## PA14_40780, DUF934 domain-containing protein in Pseudomonas aeruginosa [A0A0H2Z9K9]

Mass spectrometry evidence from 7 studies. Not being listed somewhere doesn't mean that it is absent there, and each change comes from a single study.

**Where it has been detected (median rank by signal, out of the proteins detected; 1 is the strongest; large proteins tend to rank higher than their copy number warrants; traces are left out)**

  cultured cells; rank 1400 of 2400 (5 studies, 440 to 2700)
  pellicle biofilm; rank 1200 of 1800 (1 study)

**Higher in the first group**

  SsoPox W263I lactonase vs inactive SsoPox 5A8, in Pseudomonas aeruginosa PA14 cultures: 2.3-fold (n=4)
  SsoPox W263I plus GcL lactonases vs inactive SsoPox 5A8, in Pseudomonas aeruginosa PA14 cultures: 2.8-fold (n=4)
  transition to carbon starvation (immediately after switch) vs 48 h nitrogen starvation, in Pseudomonas aeruginosa UCBPP-PA14 cells in MOPS minimal medium: 2.5-fold (n=4)
  24 h carbon starvation (after nitrogen starvation) vs 48 h nitrogen starvation, in Pseudomonas aeruginosa UCBPP-PA14 cells in MOPS minimal medium: 2.3-fold (n=4)
  nutrient-replete growth vs 48 h nitrogen starvation, in Pseudomonas aeruginosa UCBPP-PA14 cells in MOPS minimal medium: 9.4-fold (n=4)
  3 h vs 1 h of growth, in Pseudomonas aeruginosa PA14 liquid cultures: 1.7-fold (n=4)